## ZFP2 (Zinc finger protein ZFP2) in Homo sapiens

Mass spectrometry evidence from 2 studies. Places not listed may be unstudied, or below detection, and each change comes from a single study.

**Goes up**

  human induced pluripotent stem cells 201B7 vs human dermal fibroblasts HDF1388 in culture; iPSC 201B7 vs parental dermal fibroblasts: 11-fold (n=3)

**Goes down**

  H9 human embryonic stem cells differentiating into induced neurons by NGN2 induction; day 1 vs day 0 of neuronal differentiation: 1.4-fold (n=2)
  H9 human embryonic stem cells differentiating into induced neurons by NGN2 induction; day 2 vs day 0 of neuronal differentiation: 1.7-fold (n=2)
  H9 human embryonic stem cells differentiating into induced neurons by NGN2 induction; day 4 vs day 0 of neuronal differentiation: 1.6-fold (n=2)